**Dihydroorotate dehydrogenase (quinone), mitochondrial (PYRD), Oryza sativa**

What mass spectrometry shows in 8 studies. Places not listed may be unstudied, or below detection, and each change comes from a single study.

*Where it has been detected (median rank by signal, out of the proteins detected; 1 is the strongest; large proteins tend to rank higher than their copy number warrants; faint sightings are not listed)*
• leaf (Oryza sativa with Magnaporthe oryzae): #840 of 2300 (1 study)
• leaf: #1900 of 6200 (5 studies, 740 to 5400)
• anther: #1100 of 2000 (1 study)
• seed: #2300 of 6000 (1 study)
• seedling: #2500 of 4200 (1 study)
• shoot: #2600 of 4300 (1 study)
• shoot (Oryza sativa with Rhizoctonia solani): #2800 of 4300 (1 study)